**zgc:85789 – Ester hydrolase C11orf54 homolog, Danio rerio [Q6NWE0]**

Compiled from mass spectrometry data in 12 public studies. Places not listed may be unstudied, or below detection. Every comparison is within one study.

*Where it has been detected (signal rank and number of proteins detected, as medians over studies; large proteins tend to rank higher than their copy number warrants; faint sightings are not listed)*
- gastrointestinal tract  no. 63 of 1700 (1 study)
- liver  no. 360 of 3000 (2 studies, 310 to 400)
- retina  no. 250 of 1300 (1 study)
- sperm  no. 1100 of 4700 (1 study)
- eye  no. 1000 of 2700 (1 study)
- embryo  no. 1400 of 3800 (1 study)
- endothelial cells  no. 1400 of 2000 (1 study)
- larva  no. 2700 of 6000 (1 study)
- PAC2 cells  no. 2900 of 6400 (1 study)
- larval trunk  no. 3800 of 5700 (1 study)

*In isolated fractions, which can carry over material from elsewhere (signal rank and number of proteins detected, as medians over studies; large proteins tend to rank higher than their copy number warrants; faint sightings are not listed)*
- lens, nucleus  no. 320 of 1500 (1 study)
- lens, cortex  no. 340 of 1600 (1 study)

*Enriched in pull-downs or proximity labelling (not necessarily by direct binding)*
- AHA-labeled (12 h, night) vs unlabeled control [BONCAT (DBCO-agarose click) pull-downs from whole zebrafish larvae]: quantified only in AHA night (n=3)